## Circulating extracellular vesicle preparations from blood plasma of preterm human neonates on the first day of life

Extracellular vesicles released by platelets, blood cells and the vessel wall circulate in plasma and can carry procoagulant surfaces. They were isolated from plasma of infants born early preterm, sampled on day 1 of life, to study vesicles during the adaptation period after birth.

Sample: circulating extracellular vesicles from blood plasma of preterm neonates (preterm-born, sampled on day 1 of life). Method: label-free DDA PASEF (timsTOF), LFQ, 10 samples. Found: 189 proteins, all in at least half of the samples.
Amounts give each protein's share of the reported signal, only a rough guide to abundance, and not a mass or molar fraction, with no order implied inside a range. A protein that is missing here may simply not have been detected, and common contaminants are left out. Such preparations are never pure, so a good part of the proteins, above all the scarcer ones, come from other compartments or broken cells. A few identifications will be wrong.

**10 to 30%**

| Gene | Known location |
| --- | --- |
| ALB | secreted |

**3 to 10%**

| Gene name | Known location |
| --- | --- |
| APOA1 | secreted |
| FGA | secreted |
| FGB | secreted |
| IGHG1 | secreted and cell membrane |
| IGHG2 | secreted and cell membrane |
| IGHG3 | secreted and cell membrane |
| IGKC | secreted and cell membrane |
| SERPINA1 | secreted and endoplasmic reticulum |

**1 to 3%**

| Gene | Known location |
| --- | --- |
| A2M | secreted |
| AFP | secreted |
| AGT | secreted |
| AHSG | secreted |
| APOE | secreted and extracellular space |
| C3 | secreted and cell surface |
| FGG | secreted |
| GC | secreted |
| HBA1 |  |
| HBG2 |  |
| ORM1 | secreted |
| SERPINA3 | secreted |
| TF | secreted |

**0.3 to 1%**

| Gene name | Known location |
| --- | --- |
| A1BG | secreted |
| APOA2 | secreted |
| APOA4 | secreted |
| APOB | cytoplasm and secreted |
| APOC3 | secreted |
| C4B | secreted and synapse |
| CFB | secreted and cell surface |
| CP | secreted |
| FN1 | secreted and extracellular space |
| GSN | cytoplasm and cytoskeleton |
| HP | secreted |
| HPX | secreted |
| IGLC2/IGLC6 | secreted and cell membrane |
| ITIH2 | secreted |
| ITIH4 | secreted |
| LGALS3BP | secreted and extracellular space |
| SERPINC1 | secreted and extracellular space |
| SERPINF2 | secreted |
| SERPING1 | secreted |
| TTR | secreted and cytoplasm |
| VTN | secreted and extracellular space |

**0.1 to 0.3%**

| Symbol | Known location |
| --- | --- |
| ACTG1/ACTB | cytoplasm and cytoskeleton |
| APOC1 | secreted |
| APOC2 | secreted |
| APOM | secreted |
| AZGP1 | secreted |
| C5 | secreted and target cell membrane |
| C7 | secreted and target cell membrane |
| CFH | secreted |
| CLU | secreted and cytoplasm |
| F10 | secreted |
| F12 | secreted |
| HBB |  |
| HSPG2 | secreted and extracellular space |
| IGHM | secreted and cell membrane |
| IGHV3-74/IGHV3-66/IGHV3-30-5/… | secreted and cell membrane |
| IGKV2-28/IGKV2D-28 | secreted and cell membrane |
| IGKV3-20/IGKV3D-20 | secreted and cell membrane |
| ITIH1 | secreted |
| ITIH3 | secreted |
| KNG1 | secreted and extracellular space |
| LRG1 | secreted |
| LUM | secreted and extracellular space |
| ORM2 | secreted |
| PI16 | secreted |
| PLG | secreted |
| POSTN | Golgi and secreted |
| SAA4 | secreted |
| SERPINA6 | secreted |
| SERPINF1 | secreted and melanosome |
| TGFBI | secreted and extracellular space |

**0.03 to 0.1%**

| Gene name | Known location |
| --- | --- |
| ADIPOQ | secreted |
| AFM | secreted |
| AMBP | secreted and endoplasmic reticulum |
| BCHE | secreted |
| C1QB | secreted and cell surface |
| C1R | secreted and cell surface |
| C1S | secreted and cell surface |
| C2 | secreted and cell surface |
| C6 | secreted and target cell membrane |
| C8A | secreted and target cell membrane |
| CFI | secreted and extracellular space |
| COL5A1 | secreted and extracellular space |
| F2 | secreted and extracellular space |
| F5 | secreted |
| FBLN1 | secreted and extracellular space |
| HRG | secreted |
| HSP90AA1 | nucleus and cytoplasm |
| IGHG4 | secreted and cell membrane |
| IGHV3-49 | secreted and cell membrane |
| IGHV4-38-2 | secreted and cell membrane |
| IGKV4-1 | secreted and cell membrane |
| IGKV6D-21/IGKV6-21/IGKV6D-41 | secreted and cell membrane |
| IGLV3-21 | secreted and cell membrane |
| LBP | secreted and cytoplasmic granule membrane |
| NID1 | secreted and extracellular space |
| PON1 | secreted and extracellular space |
| RBP4 | secreted |
| SERPINA4 | secreted |
| SERPINA7 | secreted |
| SERPIND1 |  |
| SFTPB | secreted and extracellular space |
| SPTLC2/SPTLC3 | endoplasmic reticulum |
| VASN | membrane and secreted |
| VCAM1 | cell membrane and secreted |
| VWF | secreted and extracellular space |

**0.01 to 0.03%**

| Gene name | Known location |
| --- | --- |
| ANPEP | cell membrane |
| APCS | secreted |
| APOD | secreted |
| APOH | secreted |
| ATRN | cell membrane and secreted |
| BTD | secreted and extracellular space |
| C1QC | secreted and cell surface |
| C1RL | secreted |
| C4A | secreted and synapse |
| C8B | secreted and target cell membrane |
| CAT | peroxisome |
| CD14 | cell membrane and secreted |
| CDH5 | cell junction and adherens junction |
| CHL1 | cell membrane and secreted |
| CNTN1 | cell membrane |
| COL1A1 | secreted and extracellular space |
| COL2A1 | secreted and extracellular space |
| COL6A1 | secreted and extracellular space |
| COL6A3 | secreted and extracellular space |
| CPN1 | secreted and extracellular space |
| ECM1 | secreted and extracellular space |
| ENO1 | cytoplasm and cell membrane |
| F13A1 | cytoplasm and secreted |
| F13B | secreted |
| FCGBP | secreted |
| FCN3 | secreted |
| GAPDH | cytoplasm and cytosol |
| GGH | secreted and extracellular space |
| HABP2 | secreted |
| HBM |  |
| IGHV3-15 | secreted and cell membrane |
| IGHV3-43D/IGHV3-9/IGHV3-20/… | secreted and cell membrane |
| IGLL5/IGLC1 | secreted |
| KLKB1 | secreted |
| LTA4H | cytoplasm |
| MST1 | secreted |
| NCAM1 | cell membrane and secreted |
| NRP1 | secreted and mitochondrion |
| PKM | cytoplasm and nucleus |
| PLTP | secreted and nucleus |
| PLXDC2 | membrane |
| PROS1 | secreted |
| PTPRG | membrane |
| S100A9 | secreted and cytoplasm |
| SAA1 | secreted |
| SPP1 | secreted |
| TFRC | cell membrane and melanosome |
| THBS4 | endoplasmic reticulum and sarcoplasmic reticulum |
| TNC | secreted and extracellular space |
| TNXB | secreted and extracellular space |

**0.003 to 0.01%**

| Gene name | Known location |
| --- | --- |
| ALDOA | cytoplasm and myofibril |
| APMAP | membrane |
| B2M | secreted and cell surface |
| CFD | secreted |
| COL15A1 | secreted and extracellular space |
| CPN2 | secreted |
| ENPP2 | secreted |
| F9 | secreted |
| FCGR3A | cell membrane and secreted |
| HPR | secreted |
| IGFALS | secreted and extracellular space |
| IGHV4-4 | secreted and cell membrane |
| LDHB | cytoplasm and mitochondrion |
| MEP1A | membrane |
| MMP2 | secreted and extracellular space |
| MSN | cell membrane and cytoplasm |
| NEO1 | cell membrane |
| OLFM1 | secreted and synapse |
| PGLYRP2 | secreted and membrane |
| PRDX6 | cytoplasm and lysosome |
| PROC | secreted and Golgi |
| QSOX1 | Golgi and secreted |
| S100A8 | secreted and cytoplasm |
| SHBG | secreted |
| THBS1 | secreted and cell surface |

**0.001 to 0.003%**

| Gene name | Known location |
| --- | --- |
| FCGR3B | cell membrane and secreted |
| HSPA5 | endoplasmic reticulum and melanosome |
| HSPA8 | cytoplasm and melanosome |
| SERPINA10 | secreted |
| YWHAZ | cytoplasm and melanosome |

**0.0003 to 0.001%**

| Gene name | Known location |
| --- | --- |
| TPM4/TPM3/TPM2 | cytoplasm and cytoskeleton |

Alpha-fetoprotein, a fetal liver protein whose blood level falls with advancing gestation and after birth, ranks among the most abundant entries. As with most plasma vesicle preparations, albumin, immunoglobulins, apolipoproteins and fibrinogen are prominent, so co-isolated plasma proteins make up much of the list.